Title: Rattus norvegicus Rho GTPase-activating protein 35 (Arhgap35)

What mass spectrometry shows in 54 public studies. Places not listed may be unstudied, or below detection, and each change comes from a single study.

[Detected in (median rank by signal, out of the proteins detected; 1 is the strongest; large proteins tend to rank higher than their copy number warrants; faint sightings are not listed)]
lateral septum [#540 of 3800 (1 study)]
neurointermediate lobe of pituitary [#870 of 7400 (2 studies, 780 to 960)]
frontal cortex [#1100 of 5800 (2 studies, 600 to 1500)]
medial prefrontal cortex [#1000 of 4500 (1 study)]
cortical neurons [#930 of 3300 (2 studies, 640 to 1200)]
medial amygdala [#1100 of 4500 (1 study)]
PC12 cells [#960 of 2900 (2 studies, 870 to 1100)]
cardiomyocytes [#1300 of 4200 (2 studies, 880 to 1700)]
heart primordium [#1900 of 7200 (1 study)]
oligodendrocyte precursor cells [#1300 of 3400 (1 study)]
hippocampus [#1500 of 4600 (8 studies, middle half 1300 to 2000)]
INS-1 832/13 cells [#1300 of 3200 (1 study)]
trigeminal ganglion [#1600 of 4800 (1 study)]
spinal cord [#1900 of 6200 (3 studies, 850 to 3200)]
primitive heart tube [#2100 of 7100 (1 study)]
INS-1E cells [#2600 of 10000 (1 study)]
cerebral cortex [#1600 of 3900 (1 study)]
nucleus accumbens [#2100 of 5900 (2 studies, 1300 to 2900)]
neocortex [#1700 of 3300 (1 study)]
INS-1 cells [#2200 of 5000 (1 study)]
brain [#1800 of 3300 (8 studies, middle half 1200 to 2000)]
heart [#2400 of 5500 (2 studies, 1800 to 3100)]
liver [#2200 of 4100 (4 studies, 1800 to 2400)]
kidney [#3000 of 7600 (2 studies, 2600 to 3300)]
astrocytes [#2100 of 3700 (1 study)]
right atrium [#2700 of 5700 (1 study)]
left atrium [#2700 of 5600 (1 study)]
RCS cells [#2200 of 3400 (1 study)]
cerebellar white matter [#2800 of 4900 (1 study)]
cerebellum molecular layer [#2800 of 5100 (1 study)]
left ventricle [#2900 of 5400 (1 study)]
bone marrow mesenchymal stromal cells [#3700 of 7300 (1 study)]
right ventricle [#3200 of 5300 (1 study)]
cultured neuronal cells [#3600 of 6300 (1 study)]
kidney tubules [#3800 of 5900 (1 study)]
glomerulus [#4000 of 6200 (1 study)]

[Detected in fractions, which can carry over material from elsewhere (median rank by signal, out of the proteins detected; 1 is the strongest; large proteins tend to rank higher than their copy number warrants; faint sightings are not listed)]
frontal cortex, synaptosomes [#620 of 6700 (1 study)]
cultured neurons, membranes [#610 of 2300 (1 study)]
INS-1E cells, cytoplasm [#1100 of 6800 (1 study)]

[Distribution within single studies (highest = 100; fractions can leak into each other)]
fractions of INS-1E cells: cytoplasm 100, whole 28, membranes 3, nucleus 2

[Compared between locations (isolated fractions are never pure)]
cardiac fibroblasts vs cardiomyocytes — Rattus norvegicus — 2.1-fold lower (n=3)
cytoplasm vs total lysate — Rattus norvegicus INS-1E cells — 2.8-fold higher (n=3)
membrane fraction vs total lysate — Rattus norvegicus INS-1E cells — 12-fold lower (n=3)
nucleus vs total lysate — Rattus norvegicus INS-1E cells — 12-fold lower (n=3)
right atrium vs right ventricle — heart tissue of rats — 1.7-fold higher (n=3)

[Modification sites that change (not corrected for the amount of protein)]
S1179 phosphorylation (P81128): thapsigargin vs untreated — differentiated rat L6 myotubes — 1.7-fold higher (n=4)
S1179 phosphorylation (P81128): hyperosmotic stress vs untreated — differentiated rat L6 myotubes — 2.3-fold higher (n=3)
S589 phosphorylation (P81128): hyperosmotic stress vs untreated — differentiated rat L6 myotubes — 2.6-fold higher (n=3)
S770 phosphorylation (P81128): berberine vs untreated — differentiated rat L6 myotubes — 4.9-fold higher (n=4)
S770 phosphorylation (P81128): DNP vs untreated — differentiated rat L6 myotubes — 11-fold higher (n=4)
S770 phosphorylation (P81128): aripiprazole vs untreated — differentiated rat L6 myotubes — 30-fold higher (n=4)
S770 phosphorylation (P81128): AICAR and A-769662 vs untreated — differentiated rat L6 myotubes — 10-fold higher (n=3)
S773 phosphorylation (P81128): berberine vs untreated — differentiated rat L6 myotubes — 5.3-fold higher (n=4)
S773 phosphorylation (P81128): DNP vs untreated — differentiated rat L6 myotubes — 12-fold higher (n=4)
S773 phosphorylation (P81128): aripiprazole vs untreated — differentiated rat L6 myotubes — 29-fold higher (n=4)
S773 phosphorylation (P81128): AICAR and A-769662 vs untreated — differentiated rat L6 myotubes — 10-fold higher (n=3)
S773 phosphorylation (P81128): hyperosmotic stress vs untreated — differentiated rat L6 myotubes — 2.6-fold higher (n=3)
S975 phosphorylation (P81128): hyperosmotic stress vs untreated — differentiated rat L6 myotubes — 2.9-fold lower (n=3)